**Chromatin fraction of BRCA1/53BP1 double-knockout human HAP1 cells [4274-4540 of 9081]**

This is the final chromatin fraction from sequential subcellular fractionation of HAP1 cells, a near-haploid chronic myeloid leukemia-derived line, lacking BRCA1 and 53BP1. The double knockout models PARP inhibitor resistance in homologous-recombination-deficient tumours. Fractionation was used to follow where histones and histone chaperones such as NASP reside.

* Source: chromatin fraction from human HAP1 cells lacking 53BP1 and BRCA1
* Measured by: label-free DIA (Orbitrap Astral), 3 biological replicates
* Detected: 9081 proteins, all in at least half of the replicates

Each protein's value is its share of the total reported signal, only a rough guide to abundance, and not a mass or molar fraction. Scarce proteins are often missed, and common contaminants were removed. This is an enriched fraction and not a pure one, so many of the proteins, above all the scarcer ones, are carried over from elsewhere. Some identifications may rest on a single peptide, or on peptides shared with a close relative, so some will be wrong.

rank	gene name	protein name	share (ppm)	usual location
4274	ADPRS	ADP-ribosylhydrolase ARH3	13	nucleus and cytoplasm
4275	APPL1	DCC-interacting protein 13-alpha	13	early endosome membrane and nucleus
4276	WAPL	Wings apart-like protein homolog	13	nucleus and chromosome
4277	DNLZ	DNL-type zinc finger protein	13	mitochondrion
4278	SQLE	Squalene monooxygenase	13	microsome membrane and endoplasmic reticulum
4279	JAG1	Protein jagged-1	13	membrane and cell membrane
4280	ATP5PF	ATP synthase peripheral stalk subunit F6, mitochondrial	13	mitochondrion
4281	TSR3	18S rRNA aminocarboxypropyltransferase	13	cytoplasm
4282	EHD4	EH domain-containing protein 4	13	early endosome membrane and recycling endosome membrane
4283	PJA1	E3 ubiquitin-protein ligase Praja-1	13	
4284	UTP6	U3 small nucleolar RNA-associated protein 6 homolog	13	nucleus and nucleolus
4285	RIMOC1	RAB7A-interacting MON1-CCZ1 complex subunit 1	13	cytoplasm and cytosol
4286	DVL2/DVL3/DVL1/…	Segment polarity protein dishevelled homolog DVL-2	13	cell membrane and cytoplasm
4287	NELFE	Negative elongation factor E	13	nucleus and chromosome
4288	RALB	Ras-related protein Ral-B	13	cell membrane and midbody
4289	TRIM11	E3 ubiquitin-protein ligase TRIM11	13	cytoplasm and nucleus
4290	SKIC2	Superkiller complex protein 2	13	nucleus and cytoplasm
4291	POLE	DNA polymerase epsilon catalytic subunit A	13	nucleus
4292	RBM34	RNA-binding protein 34	13	nucleus and nucleolus
4293	BRF1	Transcription factor IIIB 90 kDa subunit	13	nucleus
4294	F2RL1	Proteinase-activated receptor 2	13	cell membrane
4295	XRN1	5'-3' exoribonuclease 1	13	cytoplasm
4296	SIRT6	NAD-dependent protein deacylase sirtuin-6	13	nucleus and chromosome
4297	ZWINT	Outer kinetochore KNL1 complex subunit ZWINT	13	nucleus and chromosome
4298	HABP4	Intracellular hyaluronan-binding protein 4	13	nucleus and cytoplasm
4299	PAPSS2	Bifunctional 3'-phosphoadenosine 5'-phosphosulfate synthase 2	13	
4300	SFT2D2	Vesicle transport protein SFT2B	13	membrane
4301	AMOT/AMOTL1	Angiomotin	13	cell junction and tight junction
4302	ZNF318	Zinc finger protein 318	13	nucleus
4303	BCKDK	Branched-chain alpha-ketoacid dehydrogenase kinase	13	mitochondrion
4304	MLYCD	Malonyl-CoA decarboxylase, mitochondrial	13	cytoplasm and mitochondrion
4305	B3GALT6	Beta-1,3-galactosyltransferase 6	13	Golgi
4306	TYK2	Non-receptor tyrosine-protein kinase TYK2	13	
4307	GPS2	G protein pathway suppressor 2	13	nucleus and mitochondrion
4308	SMIM12	Small integral membrane protein 12	13	membrane
4309	DFFA	DNA fragmentation factor subunit alpha	13	cytoplasm
4310	SLC25A15	Mitochondrial ornithine transporter 1	13	mitochondrion
4311	RCN3	Reticulocalbin-3	13	endoplasmic reticulum
4312	SPDL1	Protein Spindly	13	cytoplasm and cytoskeleton
4313	PPM1A/PPM1B	Protein phosphatase 1A	13	nucleus and cytoplasm
4314	BEND3	BEN domain-containing protein 3	13	nucleus and nucleolus
4315	RIOX1	Ribosomal oxygenase 1	13	nucleus and nucleolus
4316	SHCBP1	SHC SH2 domain-binding protein 1	13	midbody and cytoplasm
4317	DHX40	Probable ATP-dependent RNA helicase DHX40	13	
4318	PTP4A2	Protein tyrosine phosphatase type IVA 2	13	cell membrane and early endosome
4319	SLC15A4	Solute carrier family 15 member 4	13	lysosome and endosome membrane
4320	CRIPT	Cysteine-rich PDZ-binding protein	13	cytoplasm and synapse
4321	CALCOCO2	Calcium-binding and coiled-coil domain-containing protein 2	13	cytoplasm and perinuclear region
4322	HPSE	Heparanase	13	lysosome and secreted
4323	GCHFR	GTP cyclohydrolase 1 feedback regulatory protein	13	nucleus and cytoplasm
4324	UBR1	E3 ubiquitin-protein ligase UBR1	13	cytoplasm and cytosol
4325	CUTA	Protein CutA	13	
4326	VPS26B	Vacuolar protein sorting-associated protein 26B	12	cytoplasm and membrane
4327	HDHD3	Haloacid dehalogenase-like hydrolase domain-containing protein 3	12	
4328	SH3BGRL3	SH3 domain-binding glutamic acid-rich-like protein 3	12	cytoplasm and cytosol
4329	CLP1	Polyribonucleotide 5'-hydroxyl-kinase Clp1	12	nucleus
4330	SGCB	Beta-sarcoglycan	12	cell membrane and sarcolemma
4331	PAXIP1	PAX-interacting protein 1	12	nucleus and chromosome
4332	FZD7/FZD2	Frizzled-7	12	cell membrane and endosome membrane
4333	PRPF39	Pre-mRNA-processing factor 39	12	nucleus
4334	MEX3A/MEX3D/MEX3C/…	RNA-binding protein MEX3A	12	cytoplasm and nucleus
4335	ANKRD13A	Ankyrin repeat domain-containing protein 13A	12	cell membrane and late endosome
4336	HINT3	Adenosine 5'-monophosphoramidase HINT3	12	cytoplasm and nucleus
4337	FUNDC1	FUN14 domain-containing protein 1	12	mitochondrion
4338	IP6K1	Inositol hexakisphosphate kinase 1	12	cytoplasm and nucleus
4339	MAGED1	Melanoma-associated antigen D1	12	cytoplasm and cell membrane
4340	CERS4	Ceramide synthase 4	12	endoplasmic reticulum
4341	RTF2	Replication termination factor 2	12	chromosome
4342	TMCC3	Transmembrane and coiled-coil domain protein 3	12	endoplasmic reticulum
4343	SNX18	Sorting nexin-18	12	endomembrane system and endosome membrane
4344	ARFIP1	Arfaptin-1	12	Golgi
4345	SMDT1	Essential MCU regulator, mitochondrial	12	mitochondrion
4346	ZZZ3	ZZ-type zinc finger-containing protein 3	12	nucleus
4347	NSUN5	28S rRNA (cytosine-C(5))-methyltransferase	12	nucleus and nucleolus
4348	MEAK7	MTOR-associated protein MEAK7	12	membrane and cytoplasm
4349	IMPA1	Inositol monophosphatase 1	12	cytoplasm
4350	VPS53	Vacuolar protein sorting-associated protein 53 homolog	12	Golgi and endosome membrane
4351	KIAA1143	Uncharacterized protein KIAA1143	12	
4352	INO80	Chromatin-remodeling ATPase INO80	12	cytoplasm and nucleus
4353	OR5K1/OR5K2	Olfactory receptor 5K1	12	cell membrane
4354	PPP4R1	Serine/threonine-protein phosphatase 4 regulatory subunit 1	12	
4355	PNPLA6	Patatin-like phospholipase domain-containing protein 6	12	endoplasmic reticulum
4356	EIF1/EIF1B	Eukaryotic translation initiation factor 1	12	cytoplasm
4357	NUDT3	Diphosphoinositol polyphosphate phosphohydrolase 1	12	cytoplasm and nucleus
4358	MYD88	Myeloid differentiation primary response protein MyD88	12	cytoplasm and nucleus
4359	NIBAN2	Protein Niban 2	12	cytoplasm and cytosol
4360	BRCA1	Breast cancer type 1 susceptibility protein	12	nucleus and chromosome
4361	ZNF428	Zinc finger protein 428	12	
4362	COMMD2	COMM domain-containing protein 2	12	cytoplasm
4363	STX3	Syntaxin-3	12	apical cell membrane and nucleus
4364	TMEM63B	Mechanosensitive cation channel TMEM63B	12	cell membrane and endoplasmic reticulum
4365	SLC6A6	Sodium- and chloride-dependent taurine transporter	12	cell membrane
4366	RNF113A	E3 ubiquitin-protein ligase RNF113A	12	nucleus
4367	SLK	STE20-like serine/threonine-protein kinase	12	cytoplasm
4368	TOM1L1	TOM1-like protein 1	12	Golgi and endosome membrane
4369	NFKB2	Nuclear factor NF-kappa-B p100 subunit	12	nucleus and cytoplasm
4370	GRK2	Beta-adrenergic receptor kinase 1	12	cytoplasm and cell membrane
4371	PLXDC2	Plexin domain-containing protein 2	12	membrane
4372	SH3GLB1	Endophilin-B1	12	cytoplasm and Golgi
4373	ACTR1B	Beta-centractin	12	cytoplasm and cytoskeleton
4374	ROR2	Tyrosine-protein kinase transmembrane receptor ROR2	12	cell membrane
4375	DCPS	m7GpppX diphosphatase	12	cytoplasm and nucleus
4376	LRFN4	Leucine-rich repeat and fibronectin type-III domain-containing protein 4	12	membrane
4377	OGFR	Opioid growth factor receptor	12	cytoplasm and nucleus
4378	DLGAP5	Disks large-associated protein 5	12	nucleus and cytoplasm
4379	DPYSL3	Dihydropyrimidinase-related protein 3	12	cytoplasm and cell projection
4380	PDLIM7	PDZ and LIM domain protein 7	12	cytoplasm and cytoskeleton
4381	PTPN9	Tyrosine-protein phosphatase non-receptor type 9	12	cytoplasm
4382	RALBP1	RalA-binding protein 1	12	cell membrane and cytoplasm
4383	CHMP1B	Charged multivesicular body protein 1b	12	cytoplasm and cytosol
4384	PHIP	PH-interacting protein	12	nucleus
4385	PLEKHM2	Pleckstrin homology domain-containing family M member 2	12	cytoplasm and lysosome
4386	FASTKD1	FAST kinase domain-containing protein 1, mitochondrial	12	mitochondrion
4387	WDR26	WD repeat-containing protein 26	12	cytoplasm and nucleus
4388	RBPMS2	RNA-binding protein with multiple splicing 2	12	cytoplasm and nucleus
4389	MBOAT2	Membrane-bound glycerophospholipid O-acyltransferase 2	12	endoplasmic reticulum
4390	DUS2	tRNA-dihydrouridine(20) synthase [NAD(P)+]-like	12	cytoplasm and endoplasmic reticulum
4391	TMEM126A	Transmembrane protein 126A	12	mitochondrion
4392	MARCHF6	E3 ubiquitin-protein ligase MARCHF6	12	endoplasmic reticulum
4393	ZFAND6	AN1-type zinc finger protein 6	12	cytoplasm
4394	ZNF644	Zinc finger protein 644	12	nucleus
4395	RIGI	Antiviral innate immune response receptor RIG-I	12	cytoplasm and cell projection
4396	TBC1D23	TBC1 domain family member 23	12	Golgi and cytoplasmic vesicle
4397	PLGRKT	Plasminogen receptor (KT)	12	cell membrane
4398	TCF3	Transcription factor E2-alpha	12	nucleus
4399	ARPP19	cAMP-regulated phosphoprotein 19	12	cytoplasm
4400	UNK	RING finger protein unkempt homolog	12	cytoplasm
4401	CLIP2	CAP-Gly domain-containing linker protein 2	12	cytoplasm and cytoskeleton
4402	PHF8	Histone lysine demethylase PHF8	12	nucleus and nucleolus
4403	GALK2	N-acetylgalactosamine kinase	12	
4404	ARHGAP35	Rho GTPase-activating protein 35	12	cytoplasm and cytoskeleton
4405	TRIM38	E3 ubiquitin-protein ligase TRIM38	12	cytoplasm
4406	ATP9B	Probable phospholipid-transporting ATPase IIB	12	Golgi
4407	RIPK1	Receptor-interacting serine/threonine-protein kinase 1	12	cytoplasm and cell membrane
4408	SLC25A25	Mitochondrial adenyl nucleotide antiporter SLC25A25	12	mitochondrion
4409	METTL16	RNA N(6)-adenosine-methyltransferase METTL16	12	nucleus and cytoplasm
4410	POLR3B	DNA-directed RNA polymerase III subunit RPC2	12	nucleus and cytoplasm
4411	ABCA3	Phospholipid-transporting ATPase ABCA3	12	endosome and multivesicular body membrane
4412	SH3GLB2/SH3GLB1	Endophilin-B2	12	cytoplasm
4413	TAF7	Transcription initiation factor TFIID subunit 7	12	nucleus
4414	YJU2	Splicing factor YJU2	12	nucleus
4415	RBM38/RBM24	RNA-binding protein 38	12	cytoplasm and cytosol
4416	LLGL1	Lethal(2) giant larvae protein homolog 1	12	early endosome membrane and Golgi
4417	APIP	Methylthioribulose-1-phosphate dehydratase	12	cytoplasm
4418	WDR11	WD repeat-containing protein 11	12	cytoplasm and cytoskeleton
4419	SH3BP4	SH3 domain-binding protein 4	12	membrane and clathrin-coated pit
4420	PDCD2	Programmed cell death protein 2	12	nucleus
4421	TXNIP	Thioredoxin-interacting protein	12	cytoplasm and nucleus
4422	ST7	Suppressor of tumorigenicity 7 protein	12	membrane
4423	EIF1AD	Probable RNA-binding protein EIF1AD	12	nucleus
4424	BIRC6	Dual E2 ubiquitin-conjugating enzyme/E3 ubiquitin-protein ligase BIRC6	12	Golgi and endosome
4425	PSME4	Proteasome activator complex subunit 4	12	cytoplasm and cytosol
4426	RAC2/RAC1	Ras-related C3 botulinum toxin substrate 2	12	cytoplasm
4427	ATP11A	Phospholipid-transporting ATPase IH	12	cell membrane and early endosome
4428	IQCC	IQ domain-containing protein C	12	
4429	IPO11	Importin-11	12	cytoplasm and nucleus
4430	INF2	Inverted formin-2	12	cytoplasm and perinuclear region
4431	CNNM3	Metal transporter CNNM3	12	cell membrane
4432	BAZ2B	Bromodomain adjacent to zinc finger domain protein 2B	12	nucleus
4433	SLC4A2	Anion exchange protein 2	12	apical cell membrane and basolateral cell membrane
4434	COMMD3	COMM domain-containing protein 3	12	cytoplasm and nucleus
4435	TBC1D20	TBC1 domain family member 20	12	membrane
4436	LRCH1	Leucine-rich repeat and calponin homology domain-containing protein 1	12	cytoplasm
4437	ZBED1	E3 SUMO-protein ligase ZBED1	12	nucleus and pml body
4438	OXNAD1	Oxidoreductase NAD-binding domain-containing protein 1	12	
4439	SLC30A6	Zinc transporter 6	12	Golgi
4440	GPATCH8	G patch domain-containing protein 8	12	
4441	ANXA7	Annexin A7	12	
4442	RSBN1L	Lysine-specific demethylase RSBN1L	12	nucleus
4443	SNUPN	Snurportin-1	12	nucleus and cytoplasm
4444	MEIS1/MEIS2/MEIS3	Homeobox protein Meis1	12	nucleus
4445	ABCB8	Mitochondrial potassium channel ATP-binding subunit	12	mitochondrion
4446	CDS2	Phosphatidate cytidylyltransferase 2	12	endoplasmic reticulum
4447	ARAP1	Arf-GAP with Rho-GAP domain, ANK repeat and PH domain-containing protein 1	12	cytoplasm and Golgi
4448	DIAPH2	Protein diaphanous homolog 2	12	cytoplasm and cytosol
4449	DYNLRB1/DYNLRB2	Dynein light chain roadblock-type 1	12	cytoplasm and cytoskeleton
4450	PLPP6	Polyisoprenoid diphosphate/phosphate phosphohydrolase PLPP6	12	endoplasmic reticulum and nucleus
4451	CNOT9	CCR4-NOT transcription complex subunit 9	12	nucleus and cytoplasm
4452	ZNF622	Cytoplasmic 60S subunit biogenesis factor ZNF622	12	cytoplasm and nucleus
4453	CXorf38	Uncharacterized protein CXorf38	12	
4454	MED17	Mediator of RNA polymerase II transcription subunit 17	12	nucleus
4455	STRIP1	Striatin-interacting protein 1	12	cytoplasm
4456	MINPP1	Multiple inositol polyphosphate phosphatase 1	12	endoplasmic reticulum and secreted
4457	UPF2	Regulator of nonsense transcripts 2	12	cytoplasm and perinuclear region
4458	PTPMT1	Phosphatidylglycerophosphatase and protein-tyrosine phosphatase 1	12	mitochondrion
4459	DNAAF10	Dynein axonemal assembly factor 10	12	dynein axonemal particle
4460	LIPA	Lysosomal acid lipase/cholesteryl ester hydrolase	12	lysosome
4461	UGCG	Ceramide glucosyltransferase	12	Golgi
4462	UBE3C	Ubiquitin-protein ligase E3C	12	
4463	CDC34	Ubiquitin-conjugating enzyme E2 R1	12	cytoplasm and nucleus
4464	TM9SF1	Transmembrane 9 superfamily member 1	12	lysosome and cytoplasmic vesicle
4465	MYO1D	Unconventional myosin-Id	12	cytoplasm and perikaryon
4466	NEK9	Serine/threonine-protein kinase Nek9	12	cytoplasm and nucleus
4467	KMT2A	Histone-lysine N-methyltransferase 2A	12	nucleus
4468	EAPP	E2F-associated phosphoprotein	12	cytoplasm and nucleus
4469	BOLA3	BolA-like protein 3	12	mitochondrion
4470	NDC80	Kinetochore protein NDC80 homolog	12	nucleus and chromosome
4471	SPINT1	Kunitz-type protease inhibitor 1	12	secreted and cytoplasm
4472	UBE2H	Ubiquitin-conjugating enzyme E2 H	12	
4473	QSER1	Glutamine and serine-rich protein 1	12	chromosome
4474	GFUS	GDP-L-fucose synthase	12	
4475	FAM117B	Protein FAM117B	11	
4476	NLE1	Notchless protein homolog 1	11	nucleus and nucleolus
4477	ZNF512	Zinc finger protein 512	11	nucleus
4478	NUDCD2	NudC domain-containing protein 2	11	chromosome and centromere
4479	GEMIN2	Gem-associated protein 2	11	nucleus and gem
4480	LRSAM1	E3 ubiquitin-protein ligase LRSAM1	11	cytoplasm
4481	POU5F1	POU domain, class 5, transcription factor 1	11	cytoplasm and nucleus
4482	GMDS	GDP-mannose 4,6 dehydratase	11	
4483	ARHGEF7/ARHGEF6	Rho guanine nucleotide exchange factor 7	11	cell junction and focal adhesion
4484	CYP2S1	Cytochrome P450 2S1	11	endoplasmic reticulum and microsome membrane
4485	MTOR	Serine/threonine-protein kinase mTOR	11	lysosome and endoplasmic reticulum
4486	RAI14	Ankycorbin	11	cytoplasm and cytoskeleton
4487	NSUN4	5-cytosine rRNA methyltransferase NSUN4	11	mitochondrion
4488	CDC42BPA	Serine/threonine-protein kinase MRCK alpha	11	cytoplasm and cell projection
4489	MANBAL	Protein MANBAL	11	membrane
4490	FUCA1	Tissue alpha-L-fucosidase	11	lysosome
4491	APBB1	Amyloid beta precursor protein binding family B member 1	11	cell membrane and cytoplasm
4492	WDR91	WD repeat-containing protein 91	11	early endosome membrane and late endosome membrane
4493	FBXO7	F-box only protein 7	11	cytoplasm and nucleus
4494	HMGCR	3-hydroxy-3-methylglutaryl-coenzyme A reductase	11	endoplasmic reticulum and peroxisome
4495	SMG6	Telomerase-binding protein EST1A	11	nucleus and nucleolus
4496	MRPL32	Large ribosomal subunit protein bL32m	11	mitochondrion
4497	DGKE	Diacylglycerol kinase epsilon	11	membrane and cytoplasm
4498	DNAJB14	DnaJ homolog subfamily B member 14	11	endoplasmic reticulum and nucleus
4499	SEC24A	Protein transport protein Sec24A	11	cytoplasmic vesicle and copii-coated vesicle membrane
4500	CHMP2B	Charged multivesicular body protein 2b	11	cytoplasm and cytosol
4501	PTTG1IP	Pituitary tumor-transforming gene 1 protein-interacting protein	11	membrane and cytoplasm
4502	ADAM17	Disintegrin and metalloproteinase domain-containing protein 17	11	cell membrane
4503	SLC25A30	Kidney mitochondrial carrier protein 1	11	mitochondrion
4504	CENPU	Centromere protein U	11	cytoplasm and nucleus
4505	IPO8	Importin-8	11	cytoplasm and nucleus
4506	ACTL8	Actin-like protein 8	11	cytoplasm and cytoskeleton
4507	KDM5B	Lysine-specific demethylase 5B	11	nucleus
4508	GTF2H2/GTF2H2C	General transcription factor IIH subunit 2	11	nucleus
4509	BNIP3	BCL2/adenovirus E1B 19 kDa protein-interacting protein 3	11	mitochondrion
4510	NF1	Neurofibromin	11	nucleus and nucleolus
4511	FADD	FAS-associated death domain protein	11	cytoplasm
4512	WDR45B	WD repeat domain phosphoinositide-interacting protein 3	11	preautophagosomal structure and lysosome
4513	FOXK1/FOXK2	Forkhead box protein K1	11	nucleus and cytoplasm
4514	GTPBP3	5-taurinomethyluridine-[tRNA] synthase subunit GTPB3, mitochondrial	11	mitochondrion and cytoplasm
4515	ZNF148	Zinc finger protein 148	11	nucleus
4516	FTO	Alpha-ketoglutarate-dependent dioxygenase FTO	11	nucleus and cytoplasm
4517	ATF7/ATF2	Cyclic AMP-dependent transcription factor ATF-7	11	nucleus and nucleoplasm
4518	IRGQ	Immunity-related GTPase family Q protein	11	lysosome and cytoplasmic vesicle
4519	CENPN	Centromere protein N	11	nucleus and chromosome
4520	HOMER3	Homer protein homolog 3	11	cytoplasm and postsynaptic density
4521	S100A13	Protein S100-A13	11	cytoplasm and secreted
4522	NDUFC2	NADH dehydrogenase [ubiquinone] 1 subunit C2	11	mitochondrion
4523	HAUS8	HAUS augmin-like complex subunit 8	11	cytoplasm and cytoskeleton
4524	CNOT4	CCR4-NOT transcription complex subunit 4	11	cytoplasm and nucleus
4525	SPRYD7	SPRY domain-containing protein 7	11	
4526	TWSG1	Twisted gastrulation protein homolog 1	11	secreted
4527	SRP19	Signal recognition particle 19 kDa protein	11	cytoplasm and nucleus
4528	PEX1	Peroxisomal ATPase PEX1	11	cytoplasm and cytosol
4529	CABIN1	Calcineurin-binding protein cabin-1	11	nucleus
4530	TDRKH	Tudor and KH domain-containing protein	11	cytoplasm and mitochondrion
4531	EXOG	Nuclease EXOG, mitochondrial	11	mitochondrion
4532	SIL1	Nucleotide exchange factor SIL1	11	endoplasmic reticulum
4533	SRA1	Steroid receptor RNA activator 1	11	nucleus and cytoplasm
4534	ANKIB1	Ankyrin repeat and IBR domain-containing protein 1	11	
4535	UTP11	Probable U3 small nucleolar RNA-associated protein 11	11	nucleus and nucleolus
4536	DPCD	Protein DPCD	11	
4537	HEATR5A	HEAT repeat-containing protein 5A	11	
4538	SNX4	Sorting nexin-4	11	early endosome membrane
4539	GRIPAP1	GRIP1-associated protein 1	11	early endosome membrane and recycling endosome membrane
4540	ZDHHC7	Palmitoyltransferase ZDHHC7	11	Golgi